# Homo sapiens ZPR1 Zinc finger protein ZPR1 (entries 1 to 235 of 707)

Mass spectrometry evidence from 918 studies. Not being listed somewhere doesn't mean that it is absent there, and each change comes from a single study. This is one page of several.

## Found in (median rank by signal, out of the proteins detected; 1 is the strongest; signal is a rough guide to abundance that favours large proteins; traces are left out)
articular chondrocytes	no. 660 of 7200 (1 study)
1321N1 cells	no. 840 of 11000 (1 study)
Flp-In 293 cells	no. 750 of 7700 (1 study)
cultured breast cell line	no. 860 of 6900 (1 study)
lymphoma cell lines	no. 990 of 9100 (1 study)
BeWo b30 cells	no. 660 of 4000 (1 study)
LS1034 cells	no. 970 of 7900 (1 study)
THP-1 macrophages (Homo sapiens with Vaccinia virus)	no. 980 of 7200 (1 study)
pancreatic cancer cells	no. 1000 of 7000 (2 studies, 680 to 1400)
1BR3-hTERT cells	no. 1100 of 7400 (1 study)
Panc-1 cells	no. 960 of 5900 (7 studies, 760 to 1300)
EGI-1 cells	no. 980 of 5800 (1 study)
KBM-7 cells	no. 1100 of 7500 (1 study)
dermal fibroblasts	no. 1000 of 5700 (5 studies, 63 to 2400)
CHME3 cells	no. 840 of 3800 (1 study)
HEK293 Flp-In cells	no. 1300 of 8400 (1 study)
HMy2.C1R cells	no. 1200 of 7700 (1 study)
mammary epithelial and breast cancer cell lines	no. 920 of 4300 (1 study)
Patu-T cells	no. 780 of 2800 (1 study)
HFFF-TERT fibroblasts (Homo sapiens with human cytomegalovirus)	no. 1100 of 5800 (1 study)
OCI-Ly1 cells	no. 1300 of 7900 (1 study)
dermal microvascular endothelial cells	no. 1200 of 6700 (2 studies, 1200 to 1300)
A549 cells (Homo sapiens with Simian adenovirus Y25 with Severe acute respiratory syndrome coronavirus 2)	no. 1200 of 6400 (1 study)
NCH82 cells	no. 790 of 2600 (1 study)
SW480 and SW620 cells	no. 940 of 3700 (1 study)
HEL92.1.7 cells	no. 1200 of 5800 (1 study)
MV4-11 cells	no. 1300 of 6300 (6 studies, 1200 to 2700)
C1R cells	no. 770 of 2200 (1 study)
MRC-5 cells (Homo sapiens with Simian adenovirus Y25 with Severe acute respiratory syndrome coronavirus 2)	no. 1200 of 5900 (1 study)
renal proximal tubular epithelial cells (Homo sapiens with BK polyomavirus)	no. 1400 of 7500 (1 study)
renal proximal tubular epithelial cells	no. 1400 of 7500 (1 study)
Panc 10.05 cells	no. 1200 of 5500 (1 study)
SK-N-SH cells (Homo sapiens with Severe acute respiratory syndrome coronavirus 2)	no. 1100 of 4600 (1 study)
H460 cells	no. 1300 of 6500 (1 study)
ME-1 cells	no. 1300 of 5800 (1 study)
urothelial cells (Homo sapiens with BK polyomavirus)	no. 1400 of 7500 (1 study)
LNCaP AI cells	no. 1400 of 6700 (1 study)
embryoid bodies	no. 1500 of 7200 (1 study)
MRC-5 cells	no. 1200 of 4700 (2 studies, 960 to 1400)
urothelial cells	no. 1500 of 7500 (1 study)
pancreatic stellate cells	no. 1100 of 4200 (1 study)
RC-K8 cells	no. 1500 of 7800 (1 study)
HL-60 cells	no. 1300 of 5500 (4 studies, 960 to 2000)
SNU-C5 cells (Homo sapiens with Escherichia coli)	no. 1700 of 9100 (1 study)
bone marrow mesenchymal stem cells	no. 1300 of 5500 (2 studies, 540 to 2100)
AMO-1 cells	no. 1300 of 5300 (1 study)
A375 cells	no. 1300 of 5800 (15 studies, middle half 1200 to 1600)
T-ALL cells	no. 1500 of 7500 (1 study)
TEX cells	no. 1500 of 6800 (1 study)
iPSC-derived neuronal cells	no. 1600 of 7600 (1 study)
SW620 cells	no. 1500 of 6700 (4 studies, 1400 to 1500)
MFM223 and MDA-MB-231 cells	no. 1500 of 6900 (1 study)
WM-266-4 cells	no. 900 of 2500 (1 study)
HUVEC-CS cells	no. 1400 of 5900 (1 study)
SNU-387 cells	no. 1500 of 6300 (2 studies, 490 to 2400)
K562 cells	no. 1400 of 5900 (23 studies, middle half 1200 to 1800)
HFFF2 cells (Homo sapiens with Human betaherpesvirus 5)	no. 1500 of 6800 (1 study)
LN-18 cells	no. 880 of 2300 (1 study)
cholangiocytes	no. 1600 of 7500 (1 study)
SNU-C5 cells	no. 1600 of 8000 (1 study)
UT-7 cells	no. 1400 of 5900 (1 study)
Kasumi-1 cells	no. 1300 of 4500 (3 studies, 1200 to 2000)
VL-17A cells	no. 1500 of 6100 (1 study)
H1299 cells	no. 1600 of 7300 (3 studies, 1200 to 2600)
WM239A cells	no. 1600 of 7200 (1 study)
HEK293T cells (Homo sapiens with Severe acute respiratory syndrome coronavirus 2)	no. 1400 of 5200 (1 study)
Caco-2 cells	no. 1400 of 5200 (5 studies, 1200 to 2200)
MDA-MB-468 cells	no. 1400 of 5600 (5 studies, 990 to 3200)
HEK293T cells (Homo sapiens with Human immunodeficiency virus 1)	no. 570 of 890 (1 study)
Jurkat cells	no. 1500 of 6200 (17 studies, middle half 1100 to 1700)
KG-1a cells	no. 1500 of 6000 (1 study)
mesenchymal stem cells	no. 1500 of 6300 (3 studies, 1300 to 2000)
foreskin fibroblasts	no. 1600 of 7200 (1 study)
ABC-1 cells	no. 1100 of 3300 (1 study)
OCI cells	no. 1000 of 2900 (1 study)
BLM cells	no. 1700 of 7700 (1 study)
SW480 cells	no. 1600 of 6900 (7 studies, 1400 to 2600)
SET-2 cells	no. 1500 of 5900 (1 study)
SW1463 cells	no. 1800 of 8600 (1 study)
PL-21 cells	no. 1500 of 5700 (1 study)
HaCaT cells (Homo sapiens with Human alphaherpesvirus 1)	no. 1500 of 5800 (1 study)
SEM cells	no. 1800 of 8100 (1 study)
BT40 cells	no. 1300 of 4600 (1 study)
brain organoids (Homo sapiens with Oropouche virus)	no. 1400 of 5200 (1 study)
MM6 cells	no. 1500 of 5900 (1 study)
PANC-1 and stellate cell co-culture	no. 930 of 2200 (1 study)
NT2 cells	no. 1600 of 6100 (2 studies, 830 to 2300)
LP-1 cells	no. 1800 of 8100 (1 study)
NCM460 cells	no. 730 of 1300 (1 study)
A2780 cells	no. 1600 of 6100 (4 studies, 740 to 3300)
MD55A3 cells	no. 1800 of 7700 (1 study)
Caco-2 cells (Homo sapiens with Severe acute respiratory syndrome coronavirus 2)	no. 1400 of 5100 (4 studies, 1100 to 2700)
Mono-Mac-6 cells	no. 1600 of 6000 (1 study)
lymphoblastoid cells	no. 1200 of 3600 (2 studies, 1100 to 1400)
HCT-15 cells	no. 1600 of 5900 (2 studies, 530 to 2600)
MDA-MB-231-LM2 cells	no. 1500 of 5600 (1 study)
naive pluripotent stem cells	no. 1400 of 4300 (1 study)
OCI-AML2 cells	no. 1500 of 5200 (2 studies, 1300 to 1700)
SK-BR-3 cells	no. 1600 of 5600 (3 studies, 870 to 1800)
Ewing sarcoma cells	no. 1800 of 7300 (1 study)
CD8+ T cells	no. 1100 of 2900 (1 study)
fibroblasts (Homo sapiens with Murine respirovirus)	no. 1800 of 7300 (1 study)
hESC-derived organoids	no. 1800 of 7200 (1 study)
small airway	no. 1100 of 2600 (1 study)
MOLT-4 cells	no. 1600 of 5600 (2 studies, 1300 to 1800)
triple-negative breast cancer cells	no. 1000 of 2300 (1 study)
giant cell tumor of bone cells	no. 1800 of 7000 (1 study)
MDA-MB-231 cells	no. 1400 of 4700 (32 studies, middle half 1300 to 1800)
RKO cells	no. 1600 of 5600 (8 studies, middle half 1400 to 2000)
SK-OV-3 cells	no. 1100 of 2800 (2 studies, 800 to 1400)
cancer cell lines	no. 1800 of 6900 (2 studies, 1300 to 2200)
PLB-985 cells	no. 1600 of 5900 (1 study)
fibroblasts (Homo sapiens with human cytomegalovirus)	no. 1700 of 6600 (1 study)
HFFF2 cells	no. 1800 of 6700 (1 study)
HFFF-TERT fibroblasts (Homo sapiens with Vaccinia virus)	no. 1800 of 6900 (2 studies, 1600 to 2000)
HFFF-TERT fibroblasts	no. 1800 of 6900 (2 studies, 1600 to 2000)
SD-1 cells	no. 1600 of 5700 (1 study)
U251 cells	no. 1600 of 5400 (3 studies, 1400 to 3000)
SaOS-2 cells	no. 1600 of 5400 (2 studies)
U1 cells (Homo sapiens with Human immunodeficiency virus 1)	no. 1700 of 6400 (1 study)
SK-MEL-2 cells	no. 1800 of 6600 (1 study)
NB4 cells	no. 1500 of 4900 (2 studies, 1400 to 1600)
H441 cells	no. 1900 of 7700 (2 studies, 1800 to 2100)
OV81.2 cells	no. 1900 of 7200 (1 study)
MCF10A cells	no. 1800 of 6400 (6 studies, 1400 to 3100)
skin fibroblasts	no. 1500 of 4500 (5 studies, 1300 to 2100)
SH-SY5Y cells	no. 1900 of 7300 (14 studies, middle half 1400 to 2300)
HAP1 cells	no. 1900 of 7100 (10 studies, middle half 1500 to 2400)
MCF7 and T47D cells	no. 1900 of 7400 (1 study)
BJ-5ta cells	no. 1800 of 6400 (1 study)
QBI-293 cells	no. 1900 of 7000 (1 study)
SKM-1 cells	no. 1700 of 6000 (1 study)
glioblastoma cells	no. 2100 of 8700 (2 studies, 1800 to 2400)
SNU-475 cells	no. 720 of 1000 (1 study)
EOL-1 cells	no. 1700 of 5900 (1 study)
leukemic stem/progenitor cells	no. 2000 of 7800 (1 study)
neuroblastoma cells	no. 1400 of 3800 (1 study)
RS4;11 cells	no. 1700 of 5800 (1 study)
PSN1 cells	no. 2100 of 8900 (1 study)
OCI-AML5 cells	no. 1700 of 5900 (1 study)
IMR-90 cells	no. 2000 of 7500 (1 study)
cultured cancer cells	no. 2100 of 8300 (1 study)
A375R cells	no. 1700 of 5600 (1 study)
A1847 cells	no. 1500 of 4400 (1 study)
PC-3 cells	no. 1800 of 6400 (9 studies, middle half 1400 to 2100)
HCT116 cells	no. 1700 of 5700 (29 studies, middle half 1600 to 2200)
pericytes (Homo sapiens with Severe acute respiratory syndrome coronavirus 2)	no. 1800 of 6500 (1 study)
pericytes (Homo sapiens with Human immunodeficiency virus 1 with Severe acute respiratory syndrome coronavirus 2)	no. 1900 of 6500 (1 study)
DU145 cells	no. 1800 of 6200 (2 studies)
HMC3 cells	no. 2100 of 8100 (2 studies, 1700 to 2500)
iPSC-derived microglia	no. 1900 of 6500 (1 study)
MOLM-13 cells	no. 1600 of 4800 (4 studies, 1200 to 2800)
HPNE cells	no. 1600 of 4900 (1 study)
HEK293A cells	no. 1500 of 4400 (1 study)
NCI-H1975 cells	no. 2100 of 7900 (1 study)
brain microvascular endothelial cells	no. 1600 of 4900 (5 studies, 1400 to 2000)
HT-1080 cells	no. 1700 of 5000 (5 studies, 1500 to 2100)
MEG-01 cells	no. 2000 of 7300 (2 studies, 1200 to 2800)
tumor pericytes	no. 1800 of 5600 (1 study)
DAOY cells	no. 1800 of 5900 (2 studies, 1600 to 2100)
luminal progenitor cells	no. 1800 of 5800 (1 study)
SK-N-BE(2) cells	no. 1900 of 6600 (2 studies, 1700 to 2100)
SK-MEL-28 cells	no. 2500 of 11000 (1 study)
BJ fibroblasts	no. 1200 of 2500 (1 study)
induced pluripotent stem cells	no. 2100 of 7800 (13 studies, middle half 1800 to 2500)
KG-1 cells	no. 1900 of 6000 (1 study)
mobilized peripheral blood CD34+ cells	no. 2200 of 8300 (1 study)
lentoid bodies	no. 2300 of 8700 (1 study)
HaCaT cells	no. 2000 of 7100 (4 studies, 1600 to 2500)
GAMG cells	no. 2000 of 7000 (2 studies, 1500 to 2500)
HEK293T cells	no. 1800 of 5400 (43 studies, middle half 1300 to 2200)
COR-L24 cells	no. 2300 of 8500 (1 study)
low-grade serous ovarian carcinoma cell lines	no. 1800 of 5500 (1 study)
U-87 MG cells	no. 2200 of 7900 (2 studies, 2000 to 2300)
stem cell-derived cerebral organoids	no. 1800 of 5600 (1 study)
T2 cells	no. 1700 of 4700 (1 study)
U937 cells	no. 1800 of 5400 (6 studies, 1400 to 2000)
HMEC-1 cells	no. 1400 of 3300 (1 study)
Ewing sarcoma xenograft tumors (Homo sapiens with Mus musculus)	no. 1900 of 5600 (1 study)
metastatic pancreatic ductal adenocarcinoma tumor	no. 2100 of 7000 (1 study)
786-O cells	no. 1000 of 1600 (1 study)
LNCaP cells	no. 2000 of 6300 (5 studies, 1400 to 3900)
WPMY-1 cells	no. 1400 of 3100 (1 study)
MCF7-TR cells	no. 1400 of 3100 (1 study)
SiHa cells (Homo sapiens with Human papillomavirus type 16)	no. 1600 of 3900 (1 study)
SUM159PT cells	no. 1900 of 5600 (5 studies, 1100 to 2600)
Ramos cells	no. 1900 of 5500 (4 studies, 1600 to 2900)
H1792 cells	no. 1400 of 2900 (1 study)
dental pulp stem cells	no. 1700 of 4400 (1 study)
293T cells (Homo sapiens with Severe acute respiratory syndrome coronavirus 2)	no. 2200 of 7600 (1 study)
Capan-2 cells	no. 1800 of 4900 (1 study)
RPMI-8226 cells	no. 2000 of 6200 (2 studies, 1100 to 2900)
A549-hACE2 cells (Homo sapiens with Severe acute respiratory syndrome coronavirus 2)	no. 2100 of 6700 (1 study)
SK-N-BE(2)-C cells	no. 1800 of 4700 (1 study)
iPSC-derived midbrain progenitor cells	no. 2100 of 6700 (1 study)
LUHMES cells	no. 1800 of 4700 (2 studies, 1400 to 2100)
MDA-MB-436 cells	no. 1000 of 1600 (1 study)
Expi293F cells	no. 1500 of 3400 (1 study)
GP2d cells	no. 2000 of 6200 (1 study)
MM.1S cells	no. 1900 of 5600 (8 studies, middle half 1700 to 2200)
EA.hy926 cells	no. 2300 of 7900 (2 studies, 2100 to 2500)
trophectoderm-like cells	no. 2400 of 8600 (1 study)
osteosarcoma cells	no. 2200 of 7100 (1 study)
SUIT-2.028 cells	no. 1100 of 1700 (1 study)
iPSC-derived myoblasts	no. 2000 of 5700 (1 study)
NCI-H929 cells	no. 2400 of 8500 (1 study)
embryonic stem cells	no. 2200 of 7200 (5 studies, 2000 to 3400)
hTERT RPE-1 cells	no. 2200 of 7100 (3 studies, 1300 to 2800)
A673 cells	no. 2000 of 5900 (2 studies, 1500 to 2500)
HFFF-TERT fibroblasts (Homo sapiens with Human betaherpesvirus 5)	no. 2200 of 7000 (2 studies, 1500 to 2800)
H9 embryonic stem cells	no. 1800 of 4600 (1 study)
ML-2 cells	no. 2000 of 5800 (1 study)
OPM-2 cells	no. 2400 of 8100 (1 study)
BT-20 cells	no. 2100 of 6000 (2 studies, 2000 to 2100)
coronary artery endothelial cells	no. 1800 of 4700 (3 studies, 890 to 2600)
dermal lymphatic endothelial cells	no. 1800 of 4600 (1 study)
GSC456 glioblastoma stem cells	no. 2200 of 7000 (1 study)
NCI-H660 cells	no. 2600 of 9500 (1 study)
lung adenocarcinoma cells	no. 2200 of 7100 (2 studies, 1500 to 3000)
H4 cells	no. 1900 of 5100 (1 study)
EBC-1 cells	no. 1900 of 5000 (2 studies, 960 to 2800)
A549-hACE2 cells	no. 2200 of 6700 (1 study)
NCI-H23 cells	no. 2000 of 5400 (2 studies, 1100 to 2800)
T47D cells	no. 1900 of 5200 (6 studies, 1600 to 2300)
OCI-AML3 cells	no. 1900 of 5200 (2 studies, 1500 to 2400)
neural progenitor cells	no. 2300 of 7300 (3 studies, 2300 to 2500)
SK-MEL-147 cells	no. 2400 of 8000 (1 study)
UM-UC-3 cells	no. 1700 of 4100 (2 studies, 1400 to 2000)
myoblasts	no. 1600 of 3400 (1 study)
myoblasts (Homo sapiens with Zika virus)	no. 1500 of 3300 (1 study)
U2OS cells	no. 2200 of 6700 (12 studies, middle half 1900 to 2700)
NLF cells	no. 1600 of 3600 (1 study)
iPSC-derived neural cells	no. 2400 of 8300 (1 study)
induced neurons	no. 2400 of 7600 (3 studies, 1200 to 3300)
kidney tubular epithelial cells	no. 2600 of 9200 (1 study)